## A0A0K8RAB2 – Putative ribosomal protein s19, Ixodes ricinus

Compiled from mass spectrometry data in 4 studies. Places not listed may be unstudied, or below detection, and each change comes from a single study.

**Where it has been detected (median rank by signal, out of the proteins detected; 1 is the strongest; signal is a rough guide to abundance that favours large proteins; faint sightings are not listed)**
midgut: rank 240 of 820 (3 studies, 130 to 320)
hemocytes: rank 130 of 220 (1 study)

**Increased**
6 days after detachment vs unfed, in midgut of adult female Ixodes ricinus ticks: 2.2-fold (n=3)